Uncharacterized protein (PPA1) in Canis lupus

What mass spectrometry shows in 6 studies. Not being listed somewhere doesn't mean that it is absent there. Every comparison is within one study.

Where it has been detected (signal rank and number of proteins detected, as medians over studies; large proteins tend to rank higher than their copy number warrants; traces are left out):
- endothelial colony-forming cells	rank 460 of 7200 (1 study)
- SI-6 cells (Canis lupus familiaris with Influenza A virus)	rank 720 of 1300 (1 study)
- MDCK cells (Canis lupus familiaris with Influenza A virus)	rank 770 of 1300 (1 study)

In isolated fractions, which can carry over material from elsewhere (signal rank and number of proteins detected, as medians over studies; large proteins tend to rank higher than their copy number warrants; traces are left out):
- duodenum, mucus	rank 87 of 3300 (1 study)
- jejunum, mucus	rank 110 of 3500 (1 study)
- distal colon, mucus	rank 360 of 3600 (1 study)
- ileum, mucus	rank 340 of 3100 (1 study)
- proximal colon, mucus	rank 370 of 3200 (1 study)
- cecum, mucus	rank 410 of 2700 (1 study)

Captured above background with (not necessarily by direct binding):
- anti-GFP pull-downs from MDCK-C7 cells expressing tagged human claudins or GFP; claudin 7 pull-down vs GFP alone: 3.3× (n=4)
- streptavidin pull-downs of APEX2 proximity-labelled proteins from MDCK-II cells; Pals1-APEX2-EGFP with H2O2 (0 min) vs no-peroxide control: 9× (n=3)

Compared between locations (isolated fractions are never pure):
- pooled cerebrospinal fluid from dogs; SEC fraction 3 vs SEC fraction 4: 8.2× higher (n=3)
- pooled cerebrospinal fluid from dogs; SEC fraction 3 vs SEC fraction 5: quantified only in SEC fraction 3 (n=3)